**Drosophila melanogaster Signal peptidase complex subunit 3 (Spase22-23) [Q9VCA9]**

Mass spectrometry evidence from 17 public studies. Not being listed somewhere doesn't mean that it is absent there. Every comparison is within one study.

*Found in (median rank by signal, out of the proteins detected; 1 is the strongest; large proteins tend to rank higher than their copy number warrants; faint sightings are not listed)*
- male accessory gland | rank 230 of 1500 (1 study)
- prepupa | rank 1200 of 6900 (1 study)
- whole body | rank 1000 of 4300 (2 studies, 970 to 1100)
- larva | rank 1300 of 5100 (2 studies, 580 to 2100)
- midgut | rank 1100 of 2400 (1 study)
- head | rank 1600 of 5300 (3 studies, 1200 to 2800)
- embryo | rank 1100 of 1600 (1 study)
- flight muscle | rank 1300 of 2200 (1 study)
- testis | rank 2300 of 5700 (1 study)
- S2R+ cells | rank 2500 of 4200 (1 study)

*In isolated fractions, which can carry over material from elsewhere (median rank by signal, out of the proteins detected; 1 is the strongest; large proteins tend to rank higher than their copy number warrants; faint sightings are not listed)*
- L2-4 cells, soluble nuclear extract | rank 310 of 3800 (1 study)
- L2-4 cells, final pellet | rank 320 of 3300 (1 study)
- L2-4 cells, membranes | rank 490 of 3900 (1 study)
- Kc167 cells, nucleus | rank 560 of 3600 (1 study)
- S2 cells, lipid droplets | rank 760 of 4100 (1 study)
- L2-4 cells, chromatin | rank 710 of 3400 (1 study)

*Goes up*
- salm knockdown vs wild type — indirect flight muscles of adult Drosophila melanogaster — 2.5× (n=2)

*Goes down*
- POLγ exonuclease-deficient mtDNA mutator vs tamas wild-type control — fat body of third instar Drosophila melanogaster larvae — 1.7× (n=4)

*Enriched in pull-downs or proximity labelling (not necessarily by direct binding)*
- Golgi Mgat2-TurboID vs cytosolic V5-TurboID labeling — NeutrAvidin pull-downs of biotinylated proteins from fat body of Drosophila melanogaster larvae 6 h after wing imaginal disc ablation — 7.6× (n=3)
- ER BirA*G3-ER vs cytosolic V5-TurboID labeling — NeutrAvidin pull-downs of biotinylated proteins from fat body of Drosophila melanogaster larvae 6 h after wing imaginal disc ablation — 6× (n=3)
- Golgi Mgat2-TurboID vs lacZ without TurboID — NeutrAvidin pull-downs of biotinylated proteins from fat body of Drosophila melanogaster larvae 6 h after wing imaginal disc ablation — 3.3× (n=3)
- Golgi Mgat2-TurboID vs cytosolic V5-TurboID labeling — NeutrAvidin pull-downs of biotinylated proteins from fat body of Drosophila melanogaster larvae 0 h after wing imaginal disc ablation — 3× (n=3)

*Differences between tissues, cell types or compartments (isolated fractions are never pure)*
- jump muscle vs flight muscle — Drosophila melanogaster — 2.7× higher (n=2)